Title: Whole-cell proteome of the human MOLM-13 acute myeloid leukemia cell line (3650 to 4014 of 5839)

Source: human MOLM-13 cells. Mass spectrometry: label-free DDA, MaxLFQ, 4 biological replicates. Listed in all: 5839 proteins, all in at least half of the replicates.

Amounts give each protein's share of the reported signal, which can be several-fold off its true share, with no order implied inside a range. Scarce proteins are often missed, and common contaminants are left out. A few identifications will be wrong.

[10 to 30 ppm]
gene	accession	protein
AAGAB	Q6PD74	Alpha- and gamma-adaptin-binding protein p34
AAR2	Q9Y312	Protein AAR2 homolog
ABHD11	Q8NFV4	sn-1-specific diacylglycerol lipase ABHD11
ABT1	Q9ULW3	Activator of basal transcription 1
ACAD10	Q6JQN1	Acyl-CoA dehydrogenase family member 10
ACOT8	O14734	Acyl-coenzyme A thioesterase 8
ACOX3	O15254	Peroxisomal acyl-coenzyme A oxidase 3
ACSL5	Q9ULC5	Long-chain-fatty-acid--CoA ligase 5
ACTR10	Q9NZ32	Actin-related protein 10
ACYP1	P07311	Acylphosphatase-1
AFG1L	Q8WV93	AFG1-like ATPase
AGTRAP	Q6RW13	Type-1 angiotensin II receptor-associated protein
ALCAM	Q13740	CD166 antigen
ALKBH5	Q6P6C2	RNA demethylase ALKBH5
ALOX12	P18054	Polyunsaturated fatty acid lipoxygenase ALOX12
ANAPC2	Q9UJX6	Anaphase-promoting complex subunit 2
ANKRD17	O75179	Ankyrin repeat domain-containing protein 17
ANKS1A	Q92625	Ankyrin repeat and SAM domain-containing protein 1A
APOOL	Q6UXV4	MICOS complex subunit MIC27
ARAF	P10398	Serine/threonine-protein kinase A-Raf
ARFGAP3	Q9NP61	ADP-ribosylation factor GTPase-activating protein 3
ARL6IP4	Q66PJ3	ADP-ribosylation factor-like protein 6-interacting protein 4
ASCC1	Q8N9N2	Activating signal cointegrator 1 complex subunit 1
ATP2B1	P20020	Plasma membrane calcium-transporting ATPase 1
ATP6AP2	O75787	Renin receptor
AURKB	Q96GD4	Aurora kinase B
AVEN	Q9NQS1	Cell death regulator Aven
BAG3	O95817	BAG family molecular chaperone regulator 3
BCS1L	Q9Y276	Mitochondrial chaperone BCS1
BECN1	Q14457	Beclin-1
BLOC1S5	Q8TDH9	Biogenesis of lysosome-related organelles complex 1 subunit 5
BLTP3A	Q6BDS2	Bridge-like lipid transfer protein family member 3A
BRAP	Q7Z569	BRCA1-associated protein
BRD7	Q9NPI1	Bromodomain-containing protein 7
BRD8	Q9H0E9	Bromodomain-containing protein 8
BST1	Q10588	ADP-ribosyl cyclase/cyclic ADP-ribose hydrolase 2
C11orf68	Q9H3H3	UPF0696 protein C11orf68
CAMKK2	Q96RR4	Calcium/calmodulin-dependent protein kinase kinase 2
CBL	P22681	E3 ubiquitin-protein ligase CBL
CBS	P35520	Cystathionine beta-synthase
CBX8	Q9HC52	Chromobox protein homolog 8
CCDC91	Q7Z6B0	Coiled-coil domain-containing protein 91
CCDC97	Q96F63	Coiled-coil domain-containing protein 97
CCNA2	P20248	Cyclin-A2
CD151	P48509	CD151 antigen
CD2BP2	O95400	CD2 antigen cytoplasmic tail-binding protein 2
CD81	P60033	CD81 antigen
CDK8	P49336	Cyclin-dependent kinase 8
CELF1	Q92879	CUGBP Elav-like family member 1
CENPF	P49454	Centromere protein F
CEPT1	Q9Y6K0	Choline/ethanolaminephosphotransferase 1
CFAP20	Q9Y6A4	Cilia- and flagella-associated protein 20
CFAP298	P57076	Cilia- and flagella-associated protein 298
CHMP5	Q9NZZ3	Charged multivesicular body protein 5
CIAO3	Q9H6Q4	Cytosolic iron-sulfur assembly component 3
CNOT11	Q9UKZ1	CCR4-NOT transcription complex subunit 11
COA4	Q9NYJ1	Cytochrome c oxidase assembly factor 4 homolog, mitochondrial
COG1	Q8WTW3	Conserved oligomeric Golgi complex subunit 1
COPS7A	Q9UBW8	COP9 signalosome complex subunit 7a
COQ6	Q9Y2Z9	Ubiquinone biosynthesis monooxygenase COQ6, mitochondrial
COQ7	Q99807	NADPH-dependent 3-demethoxyubiquinone 3-hydroxylase, mitochondrial
COX15	Q7KZN9	Heme A synthase COX15
COX7A2L	O14548	Cytochrome c oxidase subunit 7A2-like, mitochondrial
CST3	P01034	Cystatin-C
CTSL	P07711	Procathepsin L
CUSTOS	Q96C57	Protein CUSTOS
CXorf38	Q8TB03	Uncharacterized protein CXorf38
CYP20A1	Q6UW02	Cytochrome P450 20A1
DAXX	Q9UER7	Death domain-associated protein 6
DCTN3	O75935	Dynactin subunit 3
DDX49	Q9Y6V7	Probable ATP-dependent RNA helicase DDX49
DDX55	Q8NHQ9	ATP-dependent RNA helicase DDX55
DECR2	Q9NUI1	Peroxisomal 2,4-dienoyl-CoA reductase [(3E)-enoyl-CoA-producing]
DNAJC21	Q5F1R6	DnaJ homolog subfamily C member 21
DNASE2	O00115	Deoxyribonuclease-2-alpha
DOK1	Q99704	Docking protein 1
DOP1B	Q9Y3R5	Protein DOP1B
DPH5	Q9H2P9	Diphthine methyl ester synthase
DYNC1LI2	O43237	Cytoplasmic dynein 1 light intermediate chain 2
DYNC2H1	Q8NCM8	Cytoplasmic dynein 2 heavy chain 1
EARS2	Q5JPH6	Nondiscriminating glutamyl-tRNA synthetase EARS2, mitochondrial
EDEM3	Q9BZQ6	ER degradation-enhancing alpha-mannosidase-like protein 3
EHMT2	Q96KQ7	Histone-lysine N-methyltransferase EHMT2
EIF4E2	O60573	Eukaryotic translation initiation factor 4E type 2
ELL	P55199	RNA polymerase II elongation factor ELL
ELMOD2	Q8IZ81	ELMO domain-containing protein 2
EMB	Q6PCB8	Embigin
EMC3	Q9P0I2	ER membrane protein complex subunit 3
EMC7	Q9NPA0	Endoplasmic reticulum membrane protein complex subunit 7
ERAP2	Q6P179	Endoplasmic reticulum aminopeptidase 2
ERCC3	P19447	General transcription and DNA repair factor IIH helicase/translocase subunit XPB
ERLEC1	Q96DZ1	Endoplasmic reticulum lectin 1
EXOC6	Q8TAG9	Exocyst complex component 6
FAM20B	O75063	Glycosaminoglycan xylosylkinase
FAM210A	Q96ND0	Protein FAM210A
FAM3C	Q92520	Protein FAM3C
FANCD2	Q9BXW9	Fanconi anemia group D2 protein
FASTKD2	Q9NYY8	FAST kinase domain-containing protein 2, mitochondrial
FBXO30	Q8TB52	F-box only protein 30
FCGR2A	P12318	Low affinity immunoglobulin gamma Fc region receptor II-a
FLT3	P36888	Receptor-type tyrosine-protein kinase FLT3
FMR1	Q06787	Fragile X messenger ribonucleoprotein 1
FNDC3B	Q53EP0	Fibronectin type III domain-containing protein 3B
FOXP1	Q9H334	Forkhead box protein P1
FTSJ1	Q9UET6	tRNA (cytidine(32)/guanosine(34)-2'-O)-methyltransferase
GABPB1	Q06547	GA-binding protein subunit beta-1
GALNT2	Q10471	Polypeptide N-acetylgalactosaminyltransferase 2
GALNT7	Q86SF2	N-acetylgalactosaminyltransferase 7
GATB	O75879	Glutamyl-tRNA(Gln) amidotransferase subunit B, mitochondrial
GDI1	P31150	Rab GDP dissociation inhibitor alpha
GFI1	Q99684	Zinc finger protein Gfi-1
GINS4	Q9BRT9	DNA replication complex GINS protein SLD5
GLUL	P15104	Glutamine synthetase
GOLGA4	Q13439	Golgin subfamily A member 4
GOLPH3L	Q9H4A5	Golgi phosphoprotein 3-like
GPALPP1	Q8IXQ4	GPALPP motifs-containing protein 1
GPAT4	Q86UL3	Glycerol-3-phosphate acyltransferase 4
GPATCH4	Q5T3I0	G patch domain-containing protein 4
GPATCH8	Q9UKJ3	G patch domain-containing protein 8
GPSM3	Q9Y4H4	G-protein-signaling modulator 3
GPT2	Q8TD30	Alanine aminotransferase 2
GPX4	P36969	Phospholipid hydroperoxide glutathione peroxidase GPX4
GRK6	P43250	G protein-coupled receptor kinase 6
GSTZ1	O43708	Maleylacetoacetate isomerase
GTF2H2/GTF2H2C	Q13888	General transcription factor IIH subunit 2
HARS2	P49590	Histidine--tRNA ligase, mitochondrial
HAX1	O00165	HCLS1-associated protein X-1
HDAC3	O15379	Histone deacetylase 3
HECTD3	Q5T447	E3 ubiquitin-protein ligase HECTD3
HELZ	P42694	Probable helicase with zinc finger domain
HIGD2A	Q9BW72	HIG1 domain family member 2A, mitochondrial
HINT3	Q9NQE9	Adenosine 5'-monophosphoramidase HINT3
HPDL	Q96IR7	4-hydroxyphenylpyruvate dioxygenase-like protein
HPF1	Q9NWY4	Histone PARylation factor 1
HPS6	Q86YV9	BLOC-2 complex member HPS6
HSBP1	O75506	Heat shock factor-binding protein 1
HSD17B7	P56937	3-keto-steroid reductase/17-beta-hydroxysteroid dehydrogenase 7
HSPA13	P48723	Heat shock 70 kDa protein 13
IBA57	Q5T440	Iron-sulfur cluster assembly factor IBA57, mitochondrial
IER3IP1	Q9Y5U9	Immediate early response 3-interacting protein 1
IL17RA	Q96F46	Interleukin-17 receptor A
IMPACT	Q9P2X3	Protein IMPACT
INTS2	Q9H0H0	Integrator complex subunit 2
IRF5	Q13568	Interferon regulatory factor 5
IRS2	Q9Y4H2	Insulin receptor substrate 2
ISCU	Q9H1K1	Iron-sulfur cluster assembly enzyme ISCU
ITPR2	Q14571	Inositol 1,4,5-trisphosphate-gated calcium channel ITPR2
ITPR3	Q14573	Inositol 1,4,5-trisphosphate-gated calcium channel ITPR3
JAK1	P23458	Tyrosine-protein kinase JAK1
KDM2A	Q9Y2K7	Lysine-specific demethylase 2A
KDM3A	Q9Y4C1	Lysine-specific demethylase 3A
KDM5C	P41229	Lysine-specific demethylase 5C
KDSR	Q06136	3-ketodihydrosphingosine reductase
KIAA0930	Q6ICG6	Uncharacterized protein KIAA0930
KIAA1143	Q96AT1	Uncharacterized protein KIAA1143
KIAA2013	Q8IYS2	Uncharacterized protein KIAA2013
KIF23	Q02241	Kinesin-like protein KIF23
KNOP1	Q1ED39	Lysine-rich nucleolar protein 1
KTI12	Q96EK9	Protein KTI12 homolog
LAGE3	Q14657	EKC/KEOPS complex subunit LAGE3
LAMP5	Q9UJQ1	Lysosome-associated membrane glycoprotein 5
LAMTOR2	Q9Y2Q5	Ragulator complex protein LAMTOR2
LDAH	Q9H6V9	Lipid droplet-associated hydrolase
LGALS8	O00214	Galectin-8
LPCAT1	Q8NF37	Lysophosphatidylcholine acyltransferase 1
LRG1	P02750	Leucine-rich alpha-2-glycoprotein
LRRC57	Q8N9N7	Leucine-rich repeat-containing protein 57
LRSAM1	Q6UWE0	E3 ubiquitin-protein ligase LRSAM1
LSM14B	Q9BX40	Protein LSM14 homolog B
MAP2K7	O14733	Dual specificity mitogen-activated protein kinase kinase 7
MAP3K20	Q9NYL2	Mitogen-activated protein kinase kinase kinase 20
MARCHF5	Q9NX47	E3 ubiquitin-protein ligase MARCHF5
MARS2	Q96GW9	Methionine--tRNA ligase, mitochondrial
MBP	P02686	Myelin basic protein
MCAT	Q8IVS2	Malonyl-CoA-acyl carrier protein transacylase, mitochondrial
MCRIP1	C9JLW8	Mapk-regulated corepressor-interacting protein 1
MED14	O60244	Mediator of RNA polymerase II transcription subunit 14
MED16	Q9Y2X0	Mediator of RNA polymerase II transcription subunit 16
METTL16	Q86W50	RNA N(6)-adenosine-methyltransferase METTL16
MGAT1	P26572	Alpha-1,3-mannosyl-glycoprotein 2-beta-N-acetylglucosaminyltransferase
MIDEAS	Q6PJG2	Mitotic deacetylase-associated SANT domain protein
MLYCD	O95822	Malonyl-CoA decarboxylase, mitochondrial
MNAT1	P51948	CDK-activating kinase assembly factor MAT1
MOSPD2	Q8NHP6	Motile sperm domain-containing protein 2
MPDU1	O75352	Mannose-P-dolichol utilization defect 1 protein
MRPL16	Q9NX20	Large ribosomal subunit protein uL16m
MRPL20	Q9BYC9	Large ribosomal subunit protein bL20m
MRPL23	Q16540	Large ribosomal subunit protein uL23m
MRPL27	Q9P0M9	Large ribosomal subunit protein bL27m
MRPL28	Q13084	Large ribosomal subunit protein bL28m
MRPL34	Q9BQ48	Large ribosomal subunit protein bL34m
MRPL41	Q8IXM3	Large ribosomal subunit protein mL41
MRPL42	Q9Y6G3	Large ribosomal subunit protein mL42
MSI2	Q96DH6	RNA-binding protein Musashi homolog 2
MSTO1	Q9BUK6	Protein misato homolog 1
MTF2	Q9Y483	Metal-response element-binding transcription factor 2
MTIF3	Q9H2K0	Translation initiation factor IF-3, mitochondrial
MTRR	Q9UBK8	Methionine synthase reductase
MYO5A	Q9Y4I1	Unconventional myosin-Va
MYOF	Q9NZM1	Myoferlin
NACC1	Q96RE7	Nucleus accumbens-associated protein 1
NCK1	P16333	SH2/SH3 adapter protein NCK1
NCKIPSD	Q9NZQ3	NCK-interacting protein with SH3 domain
NCOA2	Q15596	Nuclear receptor coactivator 2
NDUFA11	Q86Y39	NADH dehydrogenase [ubiquinone] 1 alpha subcomplex subunit 11
NDUFC1	O43677	NADH dehydrogenase [ubiquinone] 1 subunit C1, mitochondrial
NENF	Q9UMX5	Neudesin
NEU1	Q99519	Sialidase-1
NFKBIB	Q15653	NF-kappa-B inhibitor beta
NFU1	Q9UMS0	NFU1 iron-sulfur cluster scaffold homolog, mitochondrial
NFYC	Q13952	Nuclear transcription factor Y subunit gamma
NMNAT1	Q9HAN9	Nicotinamide/nicotinic acid mononucleotide adenylyltransferase 1
NMRAL1	Q9HBL8	NmrA-like family domain-containing protein 1
NR2C2AP	Q86WQ0	Nuclear receptor 2C2-associated protein
NSMCE2	Q96MF7	E3 SUMO-protein ligase NSE2
NSRP1	Q9H0G5	Nuclear speckle splicing regulatory protein 1
NSUN4	Q96CB9	5-cytosine rRNA methyltransferase NSUN4
NUDT15	Q9NV35	Nucleotide triphosphate diphosphatase NUDT15
NUDT16L1	Q9BRJ7	Tudor-interacting repair regulator protein
NUDT4	Q9NZJ9	Diphosphoinositol polyphosphate phosphohydrolase 2
OCIAD2	Q56VL3	OCIA domain-containing protein 2
OPLAH	O14841	5-oxoprolinase
ORC5	O43913	Origin recognition complex subunit 5
OSBPL9	Q96SU4	Oxysterol-binding protein-related protein 9
PAXBP1	Q9Y5B6	PAX3- and PAX7-binding protein 1
PBXIP1	Q96AQ6	Pre-B-cell leukemia transcription factor-interacting protein 1
PCBD1	P61457	Pterin-4-alpha-carbinolamine dehydratase
PHAX	Q9H814	Phosphorylated adapter RNA export protein
PHC2	Q8IXK0	Polyhomeotic-like protein 2
PHF14	O94880	PHD finger protein 14
PHKG2	P15735	Phosphorylase b kinase gamma catalytic chain, liver/testis isoform
PI4K2A	Q9BTU6	Phosphatidylinositol 4-kinase type 2-alpha
PIEZO1	Q92508	Piezo-type mechanosensitive ion channel component 1
PIKFYVE	Q9Y2I7	1-phosphatidylinositol 3-phosphate 5-kinase
PJA2	O43164	E3 ubiquitin-protein ligase Praja-2
PNISR	Q8TF01	Arginine/serine-rich protein PNISR
POGLUT1	Q8NBL1	Protein O-glucosyltransferase 1
POLB	P06746	DNA polymerase beta
POLD4	Q9HCU8	DNA polymerase delta subunit 4
POLR1F	Q3B726	DNA-directed RNA polymerase I subunit RPA43
POLR2D	O15514	DNA-directed RNA polymerase II subunit RPB4
POLR3B	Q9NW08	DNA-directed RNA polymerase III subunit RPC2
POLR3E	Q9NVU0	DNA-directed RNA polymerase III subunit RPC5
PON2	G3XAK4	Paraoxonase
POU2F1	P14859	POU domain, class 2, transcription factor 1
PPP1R21	Q6ZMI0	Protein phosphatase 1 regulatory subunit 21
PPP2R5A	Q15172	Serine/threonine-protein phosphatase 2A 56 kDa regulatory subunit alpha isoform
PPP2R5C	Q13362	Serine/threonine-protein phosphatase 2A 56 kDa regulatory subunit gamma isoform
PPP2R5E	Q16537	Serine/threonine-protein phosphatase 2A 56 kDa regulatory subunit epsilon isoform
PRCC	Q92733	Proline-rich protein PRCC
PRKAR2B	P31323	cAMP-dependent protein kinase type II-beta regulatory subunit
PRKCA	P17252	Protein kinase C alpha type
PSEN1	P49768	Presenilin-1
PTGS1	P23219	Prostaglandin G/H synthase 1
QSOX2	Q6ZRP7	Sulfhydryl oxidase 2
QTRT2	Q9H974	Queuine tRNA-ribosyltransferase accessory subunit 2
RAB7B	Q96AH8	Ras-related protein Rab-7b
RABGAP1L	Q5R372	Rab GTPase-activating protein 1-like
RACGAP1	Q9H0H5	Rac GTPase-activating protein 1
RALBP1	Q15311	RalA-binding protein 1
RALGAPA2	Q2PPJ7	Ral GTPase-activating protein subunit alpha-2
RAP1A	P62834	Ras-related protein Rap-1A
RAP2C	Q9Y3L5	Ras-related protein Rap-2c
RBCK1	Q9BYM8	RanBP-type and C3HC4-type zinc finger-containing protein 1
RCC1L	Q96I51	RCC1-like G exchanging factor-like protein
RDH14	Q9HBH5	Retinol dehydrogenase 14
REXO4	Q9GZR2	RNA exonuclease 4
RGS19	P49795	Regulator of G-protein signaling 19
RIMOC1	A6NDU8	RAB7A-interacting MON1-CCZ1 complex subunit 1
RMDN3	Q96TC7	Regulator of microtubule dynamics protein 3
RPAP1	Q9BWH6	RNA polymerase II-associated protein 1
RPF1	Q9H9Y2	Ribosome production factor 1
RPP38	P78345	Ribonuclease P protein subunit p38
RRAGA/RRAGB	Q7L523	Ras-related GTP-binding protein A
SAMD1	Q6SPF0	Sterile alpha motif domain-containing protein 1
SAP30	O75446	Histone deacetylase complex subunit SAP30
SAP30BP	Q9UHR5	SAP30-binding protein
SCAF1	Q9H7N4	Splicing factor, arginine/serine-rich 19
SCARB1	Q8WTV0	Scavenger receptor class B member 1
SCFD2	Q8WU76	Sec1 family domain-containing protein 2
SCML2	Q9UQR0	Sex comb on midleg-like protein 2
SCYL2	Q6P3W7	SCY1-like protein 2
SDF2	Q99470	Stromal cell-derived factor 2
SEC11C	Q9BY50	Signal peptidase complex catalytic subunit SEC11C
SELENOF	O60613	Selenoprotein F
SEPHS2	Q99611	Selenide, water dikinase 2
SETD7	Q8WTS6	Histone-lysine N-methyltransferase SETD7
SGK3	Q96BR1	Serine/threonine-protein kinase Sgk3
SIAE	Q9HAT2	Sialate O-acetylesterase
SIRT6	Q8N6T7	NAD-dependent protein deacylase sirtuin-6
SLC20A1	Q8WUM9	Sodium-dependent phosphate transporter 1
SLC25A15	Q9Y619	Mitochondrial ornithine transporter 1
SLC38A10	Q9HBR0	Solute carrier family 38 member 10
SMARCAD1	Q9H4L7	SWI/SNF-related matrix-associated actin-dependent regulator of chromatin subfamily A containing DEAD/H box 1
SMG1	Q96Q15	Serine/threonine-protein kinase SMG1
SMN1	Q16637	Survival motor neuron protein
SNUPN	O95149	Snurportin-1
SNX17	Q15036	Sorting nexin-17
SOAT1	P35610	Sterol O-acyltransferase 1
SP3	Q02447	Transcription factor Sp3
SPAG7	O75391	Sperm-associated antigen 7
SPAST	Q9UBP0	Spastin
SPC25	Q9HBM1	Kinetochore protein Spc25
SRA1	Q9HD15	Steroid receptor RNA activator 1
SRBD1	Q8N5C6	S1 RNA-binding domain-containing protein 1
STK11IP	Q8N1F8	Serine/threonine-protein kinase 11-interacting protein
STRN4	Q9NRL3	Striatin-4
SYNE2	Q8WXH0	Nesprin-2
SYNRG	Q9UMZ2	Synergin gamma
SYVN1	Q86TM6	E3 ubiquitin-protein ligase synoviolin
SZRD1	Q7Z422	SUZ RNA-binding domain-containing
TAF2	Q6P1X5	Transcription initiation factor TFIID subunit 2
TBC1D2B	Q9UPU7	TBC1 domain family member 2B
TCF20	Q9UGU0	Transcription factor 20
TDP1	Q9NUW8	Tyrosyl-DNA phosphodiesterase 1
TDP2	O95551	Tyrosyl-DNA phosphodiesterase 2
THG1L	Q9NWX6	Probable tRNA(His) guanylyltransferase
THNSL1	Q8IYQ7	Threonine synthase-like 1
THTPA	Q9BU02	Thiamine-triphosphatase
TIMM23/TIMM23B	O14925	Mitochondrial import inner membrane translocase subunit Tim23
TLK2	Q86UE8	Serine/threonine-protein kinase tousled-like 2
TMEM160	Q9NX00	Transmembrane protein 160
TMEM165	Q9HC07	Putative divalent cation/proton antiporter TMEM165
TMEM192	Q8IY95	Transmembrane protein 192
TMEM209	Q96SK2	Transmembrane protein 209
TMT1A	Q9H8H3	Thiol S-methyltransferase TMT1A
TNFAIP2	Q03169	Tumor necrosis factor alpha-induced protein 2
TOPBP1	Q92547	DNA topoisomerase 2-binding protein 1
TOX4	O94842	TOX high mobility group box family member 4
TRAPPC11	Q7Z392	Trafficking protein particle complex subunit 11
TRAPPC12	Q8WVT3	Trafficking protein particle complex subunit 12
TRAPPC13	A5PLN9	Trafficking protein particle complex subunit 13
TRIAP1	O43715	TP53-regulated inhibitor of apoptosis 1
TRIM24	O15164	Transcription intermediary factor 1-alpha
TRMT11	Q7Z4G4	tRNA (guanine(10)-N(2))-methyltransferase TRMT11
TRPV2	Q9Y5S1	Transient receptor potential cation channel subfamily V member 2
TTC9C	Q8N5M4	Tetratricopeptide repeat protein 9C
TYK2	P29597	Non-receptor tyrosine-protein kinase TYK2
UBAC2	Q8NBM4	Ubiquitin-associated domain-containing protein 2
UBE2A	P49459	Ubiquitin-conjugating enzyme E2 A
UBE2E2	Q96LR5	Ubiquitin-conjugating enzyme E2 E2
UBE2Q1	Q7Z7E8	Ubiquitin-conjugating enzyme E2 Q1
UBE2S	Q16763	Ubiquitin-conjugating enzyme E2 S
UBFD1	O14562	Ubiquitin domain-containing protein UBFD1
UNK	Q9C0B0	RING finger protein unkempt homolog
USE1	Q9NZ43	Vesicle transport protein USE1
USF1	P22415	Upstream stimulatory factor 1
USP22	Q9UPT9	Ubiquitin carboxyl-terminal hydrolase 22
USP25	Q9UHP3	Ubiquitin carboxyl-terminal hydrolase 25
VAMP3	Q15836	Vesicle-associated membrane protein 3
VAV3	Q9UKW4	Guanine nucleotide exchange factor VAV3
VKORC1	Q9BQB6	Vitamin K epoxide reductase complex subunit 1
VPS45	Q9NRW7	Vacuolar protein sorting-associated protein 45
VPS51	Q9UID3	Vacuolar protein sorting-associated protein 51 homolog
VTI1B	Q9UEU0	Vesicle transport through interaction with t-SNAREs homolog 1B
WARS2	Q9UGM6	Tryptophan--tRNA ligase, mitochondrial
WDR4	P57081	tRNA (guanine-N(7)-)-methyltransferase non-catalytic subunit WDR4
WDR48	Q8TAF3	WD repeat-containing protein 48
YDJC	A8MPS7	Carbohydrate deacetylase
YIPF5	Q969M3	Protein YIPF5
ZFP36L2	P47974	mRNA decay activator protein ZFP36L2
ZNF146	Q15072	Zinc finger protein OZF
ZNF148	Q9UQR1	Zinc finger protein 148
ZNF22	P17026	Zinc finger protein 22
ZNF574	Q6ZN55	Zinc finger protein 574